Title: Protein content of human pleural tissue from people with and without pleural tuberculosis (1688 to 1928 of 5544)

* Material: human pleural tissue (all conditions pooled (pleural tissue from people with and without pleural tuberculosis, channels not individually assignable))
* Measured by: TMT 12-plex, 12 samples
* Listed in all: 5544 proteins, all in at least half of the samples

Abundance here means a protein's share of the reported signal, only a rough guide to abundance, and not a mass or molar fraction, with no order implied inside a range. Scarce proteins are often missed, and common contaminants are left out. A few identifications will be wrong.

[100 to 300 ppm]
* ABCB7 (Iron-sulfur clusters transporter ABCB7, mitochondrial) [O75027]
* ABCD3 (ATP-binding cassette sub-family D member 3) [P28288]
* ACAT1 (Acetyl-CoA acetyltransferase, mitochondrial) [P24752]
* ACOT1 (Acyl-coenzyme A thioesterase 1) [Q86TX2]
* ACTR1A (Alpha-centractin) [P61163]
* ADK (Adenosine kinase) [P55263]
* ADSL (Adenylosuccinate lyase) [P30566]
* AGK (Acylglycerol kinase, mitochondrial) [Q53H12]
* AKAP17A (A-kinase anchor protein 17A) [Q02040]
* AKR7A2 (Aflatoxin B1 aldehyde reductase member 2) [O43488]
* ALDH3B1 (Aldehyde dehydrogenase family 3 member B1) [P43353]
* ALDH4A1 (Delta-1-pyrroline-5-carboxylate dehydrogenase, mitochondrial) [P30038]
* ALG2 (Alpha-1,3/1,6-mannosyltransferase ALG2) [Q9H553]
* AMBP (Protein AMBP) [P02760]
* ANGPT2 (Angiopoietin-2) [O15123]
* ANP32B (Acidic leucine-rich nuclear phosphoprotein 32 family member B) [Q92688]
* ANXA3 (Annexin A3) [P12429]
* AOX1 (Aldehyde oxidase) [Q06278]
* API5 (Apoptosis inhibitor 5) [Q9BZZ5]
* APIP (Methylthioribulose-1-phosphate dehydratase) [Q96GX9]
* APOL1 (Apolipoprotein L1) [O14791]
* ARFGEF2 (Brefeldin A-inhibited guanine nucleotide-exchange protein 2) [Q9Y6D5]
* ARHGAP9 (Rho GTPase-activating protein 9) [Q9BRR9]
* ARHGEF10L (Rho guanine nucleotide exchange factor 10-like protein) [Q9HCE6]
* ARL8B (ADP-ribosylation factor-like protein 8B) [Q9NVJ2]
* ARPC1A (Actin-related protein 2/3 complex subunit 1A) [Q92747]
* ARPC5L (Actin-related protein 2/3 complex subunit 5-like protein) [Q9BPX5]
* ASPN (Asporin) [Q9BXN1]
* ATP5PB (ATP synthase peripheral stalk subunit b, mitochondrial) [P24539]
* ATP5PO (ATP synthase peripheral stalk subunit OSCP, mitochondrial) [P48047]
* ATP6V0D1 (V-type proton ATPase subunit d 1) [P61421]
* BAIAP2 (BAR/IMD domain-containing adapter protein 2) [Q9UQB8]
* BROX (BRO1 domain-containing protein BROX) [Q5VW32]
* CACYBP (Calcyclin-binding protein) [Q9HB71]
* CALB2 (Calretinin) [P22676]
* CAVIN3 (Caveolae-associated protein 3) [Q969G5]
* CD44 (CD44 antigen) [P16070]
* CD9 (CD9 antigen) [P21926]
* CHID1 (Chitinase domain-containing protein 1) [Q9BWS9]
* CHMP2A (Charged multivesicular body protein 2a) [O43633]
* CHMP3 (Charged multivesicular body protein 3) [Q9Y3E7]
* CISD2 (CDGSH iron-sulfur domain-containing protein 2) [Q8N5K1]
* CLASP2 (CLIP-associating protein 2) [O75122]
* CLPTM1 (Putative lipid scramblase CLPTM1) [O96005]
* CNN3 (Calponin-3) [Q15417]
* CNPY3 (Protein canopy homolog 3) [Q9BT09]
* COG4 (Conserved oligomeric Golgi complex subunit 4) [Q9H9E3]
* COMT (Catechol O-methyltransferase) [P21964]
* COX4I1 (Cytochrome c oxidase subunit 4 isoform 1, mitochondrial) [P13073]
* CPNE2 (Copine-2) [Q96FN4]
* CRELD2 (Protein disulfide isomerase CRELD2) [Q6UXH1]
* CSNK2B (Casein kinase II subunit beta) [P67870]
* CTTNBP2NL (CTTNBP2 N-terminal-like protein) [Q9P2B4]
* DARS2 (Aspartate--tRNA ligase, mitochondrial) [Q6PI48]
* DBN1 (Drebrin) [Q16643]
* DCTN4 (Dynactin subunit 4) [Q9UJW0]
* DDI2 (Protein DDI1 homolog 2) [Q5TDH0]
* DDOST (Dolichyl-diphosphooligosaccharide--protein glycosyltransferase 48 kDa subunit) [P39656]
* DDX18 (ATP-dependent RNA helicase DDX18) [Q9NVP1]
* DENND3 (DENN domain-containing protein 3) [A2RUS2]
* DNAJC1 (DnaJ homolog subfamily C member 1) [Q96KC8]
* DNAJC10 (DnaJ homolog subfamily C member 10) [Q8IXB1]
* DOCK9 (Dedicator of cytokinesis protein 9) [Q9BZ29]
* EBNA1BP2 (Probable rRNA-processing protein EBP2) [Q99848]
* EDIL3 (EGF-like repeat and discoidin I-like domain-containing protein 3) [O43854]
* EEF1B2 (Elongation factor 1-beta) [P24534]
* EIF2AK2 (Interferon-induced, double-stranded RNA-activated protein kinase) [P19525]
* EIF5 (Eukaryotic translation initiation factor 5) [P55010]
* EMC7 (Endoplasmic reticulum membrane protein complex subunit 7) [Q9NPA0]
* ENAH (Protein enabled homolog) [Q8N8S7]
* ERGIC3 (Endoplasmic reticulum-Golgi intermediate compartment protein 3) [Q9Y282]
* EXOC3 (Exocyst complex component 3) [O60645]
* FABP5 (Fatty acid-binding protein 5) [Q01469]
* FAM98B (Protein FAM98B) [Q52LJ0]
* FARSA (Phenylalanine--tRNA ligase alpha subunit) [Q9Y285]
* FBLIM1 (Filamin-binding LIM protein 1) [Q8WUP2]
* FBXO22 (F-box only protein 22) [Q8NEZ5]
* FGD4 (FYVE, RhoGEF and PH domain-containing protein 4) [Q96M96]
* FHOD1 (FH1/FH2 domain-containing protein 1) [Q9Y613]
* FKBP3 (Peptidyl-prolyl cis-trans isomerase FKBP3) [Q00688]
* FLOT1 (Flotillin-1) [O75955]
* FLOT2 (Flotillin-2) [Q14254]
* FRYL (Protein furry homolog-like) [O94915]
* FSTL1 (Follistatin-related protein 1) [Q12841]
* FUBP3 (Far upstream element-binding protein 3) [Q96I24]
* GBA1 (Lysosomal acid glucosylceramidase) [P04062]
* GGA2 (ADP-ribosylation factor-binding protein GGA2) [Q9UJY4]
* GHDC (GH3 domain-containing protein) [Q8N2G8]
* GIMAP4 (GTPase IMAP family member 4) [Q9NUV9]
* GLO1 (Lactoylglutathione lyase) [Q04760]
* GLYR1 (Cytokine-like nuclear factor N-PAC) [Q49A26]
* GMIP (GEM-interacting protein) [Q9P107]
* GMPPB (Mannose-1-phosphate guanylyltransferase catalytic subunit beta) [Q9Y5P6]
* GNB1 (Guanine nucleotide-binding protein G(I)/G(S)/G(T) subunit beta-1) [P62873]
* GOPC (Golgi-associated PDZ and coiled-coil motif-containing protein) [Q9HD26]
* GPCPD1 (Glycerophosphocholine phosphodiesterase GPCPD1) [Q9NPB8]
* GRPEL1 (GrpE protein homolog 1, mitochondrial) [Q9HAV7]
* GSTM3 (Glutathione S-transferase Mu 3) [P21266]
* GTPBP1 (GTP-binding protein 1) [O00178]
* GUSB (Beta-glucuronidase) [P08236]
* H1-0 (Histone H1.0) [P07305]
* HADH (Hydroxyacyl-coenzyme A dehydrogenase, mitochondrial) [Q16836]
* HDGFL2 (Hepatoma-derived growth factor-related protein 2) [Q7Z4V5]
* HLA-DQB1 (HLA class II histocompatibility antigen, DQ beta 1 chain) [P01920]
* HMGA1 (High mobility group protein HMG-I/HMG-Y) [P17096]
* HSPE1 (10 kDa heat shock protein, mitochondrial) [P61604]
* IFI35 (Interferon-induced 35 kDa protein) [P80217]
* IFIT2 (Interferon-induced protein with tetratricopeptide repeats 2) [P09913]
* IK (Protein Red) [Q13123]
* IPO9 (Importin-9) [Q96P70]
* ITGA2 (Integrin alpha-2) [P17301]
* ITGA3 (Integrin alpha-3) [P26006]
* JAK1 (Tyrosine-protein kinase JAK1) [P23458]
* LEMD2 (LEM domain-containing protein 2) [Q8NC56]
* LGALS3 (Galectin-3) [P17931]
* LIMD1 (LIM domain-containing protein 1) [Q9UGP4]
* LRBA (Lipopolysaccharide-responsive and beige-like anchor protein) [P50851]
* LRRC40 (Leucine-rich repeat-containing protein 40) [Q9H9A6]
* MAPKAPK2 (MAP kinase-activated protein kinase 2) [P49137]
* MAPRE1 (Microtubule-associated protein RP/EB family member 1) [Q15691]
* MCM4 (DNA replication licensing factor MCM4) [P33991]
* MCM5 (DNA replication licensing factor MCM5) [P33992]
* MCMBP (Mini-chromosome maintenance complex-binding protein) [Q9BTE3]
* MELTF (Melanotransferrin) [P08582]
* MFN2 (Mitofusin-2) [O95140]
* MORC3 (MORC family CW-type zinc finger protein 3) [Q14149]
* MTHFD1L (Monofunctional C1-tetrahydrofolate synthase, mitochondrial) [Q6UB35]
* NAGK (N-acetyl-D-glucosamine kinase) [Q9UJ70]
* NAT10 (RNA cytidine acetyltransferase) [Q9H0A0]
* NDUFA10 (NADH dehydrogenase [ubiquinone] 1 alpha subcomplex subunit 10, mitochondrial) [O95299]
* NDUFV1 (NADH dehydrogenase [ubiquinone] flavoprotein 1, mitochondrial) [P49821]
* NLRC4 (NLR family CARD domain-containing protein 4) [Q9NPP4]
* NRP1 (Neuropilin-1) [O14786]
* NUB1 (NEDD8 ultimate buster 1) [Q9Y5A7]
* NUDCD1 (NudC domain-containing protein 1) [Q96RS6]
* NUDCD3 (NudC domain-containing protein 3) [Q8IVD9]
* NUP133 (Nuclear pore complex protein Nup133) [Q8WUM0]
* NUP50 (Nuclear pore complex protein Nup50) [Q9UKX7]
* OGT (UDP-N-acetylglucosamine--peptide N-acetylglucosaminyltransferase 110 kDa subunit) [O15294]
* OTULIN (Ubiquitin thioesterase otulin) [Q96BN8]
* P3H3 (Prolyl 3-hydroxylase 3) [Q8IVL6]
* PARVA (Alpha-parvin) [Q9NVD7]
* PBDC1 (Protein PBDC1) [Q9BVG4]
* PDHX (Pyruvate dehydrogenase protein X component, mitochondrial) [O00330]
* PGM2L1 (Glucose 1,6-bisphosphate synthase) [Q6PCE3]
* PHGDH (D-3-phosphoglycerate dehydrogenase) [O43175]
* PIGT (GPI-anchor transamidase component PIGT) [Q969N2]
* PIK3CD (Phosphatidylinositol 4,5-bisphosphate 3-kinase catalytic subunit delta isoform) [O00329]
* PLRG1 (Pleiotropic regulator 1) [O43660]
* PLXNC1 (Plexin-C1) [O60486]
* PPA2 (Inorganic pyrophosphatase 2, mitochondrial) [Q9H2U2]
* PPIE (Peptidyl-prolyl cis-trans isomerase E) [Q9UNP9]
* PPIH (Peptidyl-prolyl cis-trans isomerase H) [O43447]
* PPM1A (Protein phosphatase 1A) [P35813]
* PPM1B (Protein phosphatase 1B) [O75688]
* PPP1R12C (Protein phosphatase 1 regulatory subunit 12C) [Q9BZL4]
* PPP5C (Serine/threonine-protein phosphatase 5) [P53041]
* PRKACA (cAMP-dependent protein kinase catalytic subunit alpha) [P17612]
* PRPF3 (U4/U6 small nuclear ribonucleoprotein Prp3) [O43395]
* PSMA2 (Proteasome subunit alpha type-2) [P25787]
* PSMA5 (Proteasome subunit alpha type-5) [P28066]
* PSMB7 (Proteasome subunit beta type-7) [Q99436]
* PSMD14 (26S proteasome non-ATPase regulatory subunit 14) [O00487]
* PSMD4 (26S proteasome non-ATPase regulatory subunit 4) [P55036]
* PTGFRN (Prostaglandin F2 receptor negative regulator) [Q9P2B2]
* PTPA (Serine/threonine-protein phosphatase 2A activator) [Q15257]
* PTPN9 (Tyrosine-protein phosphatase non-receptor type 9) [P43378]
* PUM1 (Pumilio homolog 1) [Q14671]
* QSOX1 (Sulfhydryl oxidase 1) [O00391]
* RAB32 (Ras-related protein Rab-32) [Q13637]
* RAB5C (Ras-related protein Rab-5C) [P51148]
* RABL6 (Rab-like protein 6) [Q3YEC7]
* RAP2B (Ras-related protein Rap-2b) [P61225]
* RBBP4 (Histone-binding protein RBBP4) [Q09028]
* RBM12 (RNA-binding protein 12) [Q9NTZ6]
* RBM17 (Splicing factor 45) [Q96I25]
* RBM25 (RNA-binding protein 25) [P49756]
* RBM28 (RNA-binding protein 28) [Q9NW13]
* REEP5 (Receptor expression-enhancing protein 5) [Q00765]
* REL (Proto-oncogene c-Rel) [Q04864]
* RELA (Transcription factor p65) [Q04206]
* RETSAT (All-trans-retinol 13,14-reductase) [Q6NUM9]
* RHEB (GTP-binding protein Rheb) [Q15382]
* RPL12 (Large ribosomal subunit protein uL11) [P30050]
* RPL13 (Large ribosomal subunit protein eL13) [P26373]
* RPL18A (Large ribosomal subunit protein eL20) [Q02543]
* RPLP2 (Large ribosomal subunit protein P2) [P05387]
* RPS24 (Small ribosomal subunit protein eS24) [P62847]
* RPS9 (Small ribosomal subunit protein uS4) [P46781]
* RPTOR (Regulatory-associated protein of mTOR) [Q8N122]
* RTN1 (Reticulon-1) [Q16799]
* SARNP (SAP domain-containing ribonucleoprotein) [P82979]
* SARS1 (Serine--tRNA ligase, cytoplasmic) [P49591]
* SCYL1 (N-terminal kinase-like protein) [Q96KG9]
* SERPINA4 (Kallistatin) [P29622]
* SERPINA7 (Thyroxine-binding globulin) [P05543]
* SERPINB10 (Serpin B10) [P48595]
* SFXN1 (Sideroflexin-1) [Q9H9B4]
* SIRT2 (NAD-dependent protein deacetylase sirtuin-2) [Q8IXJ6]
* SLC25A19 (Mitochondrial thiamine pyrophosphate carrier) [Q9HC21]
* SLC38A10 (Solute carrier family 38 member 10) [Q9HBR0]
* SNTB2 (Beta-2-syntrophin) [Q13425]
* SNX27 (Sorting nexin-27) [Q96L92]
* SON (Protein SON) [P18583]
* SPTLC1 (Serine palmitoyltransferase 1) [O15269]
* SRGAP2 (SLIT-ROBO Rho GTPase-activating protein 2) [O75044]
* SRI (Sorcin) [P30626]
* SRSF7 (Serine/arginine-rich splicing factor 7) [Q16629]
* STAU1 (Double-stranded RNA-binding protein Staufen homolog 1) [O95793]
* SULF1 (Extracellular sulfatase Sulf-1) [Q8IWU6]
* SYAP1 (Synapse-associated protein 1) [Q96A49]
* TBCB (Tubulin-folding cofactor B) [Q99426]
* TBK1 (Serine/threonine-protein kinase TBK1) [Q9UHD2]
* TGFBRAP1 (Transforming growth factor-beta receptor-associated protein 1) [Q8WUH2]
* TGOLN2 (Trans-Golgi network integral membrane protein 2) [O43493]
* THEMIS2 (Protein THEMIS2) [Q5TEJ8]
* THOC2 (THO complex subunit 2) [Q8NI27]
* THOP1 (Thimet oligopeptidase) [P52888]
* THYN1 (Thymocyte nuclear protein 1) [Q9P016]
* TIAL1 (Nucleolysin TIAR) [Q01085]
* TIPRL (TIP41-like protein) [O75663]
* TJP2 (Tight junction protein 2) [Q9UDY2]
* TMF1 (TATA element modulatory factor) [P82094]
* TOM1 (Target of Myb1 membrane trafficking protein) [O60784]
* TOR4A (Torsin-4A) [Q9NXH8]
* TPP1 (Tripeptidyl-peptidase 1) [O14773]
* TRAPPC4 (Trafficking protein particle complex subunit 4) [Q9Y296]
* TUBGCP2 (Gamma-tubulin complex component 2) [Q9BSJ2]
* TXNIP (Thioredoxin-interacting protein) [Q9H3M7]
* UBASH3B (Ubiquitin-associated and SH3 domain-containing protein B) [Q8TF42]
* UBE2Z (Ubiquitin-conjugating enzyme E2 Z) [Q9H832]
* UBQLN2 (Ubiquilin-2) [Q9UHD9]
* UCHL1 (Ubiquitin carboxyl-terminal hydrolase isozyme L1) [P09936]
* UPP1 (Uridine phosphorylase 1) [Q16831]
* UQCRC1 (Cytochrome b-c1 complex subunit 1, mitochondrial) [P31930]
* USP25 (Ubiquitin carboxyl-terminal hydrolase 25) [Q9UHP3]
* USP8 (Ubiquitin carboxyl-terminal hydrolase 8) [P40818]
* VPS53 (Vacuolar protein sorting-associated protein 53 homolog) [Q5VIR6]
* XAB2 (Pre-mRNA-splicing factor SYF1) [Q9HCS7]
* XRN1 (5'-3' exoribonuclease 1) [Q8IZH2]
* ZNFX1 (NFX1-type zinc finger-containing protein 1) [Q9P2E3]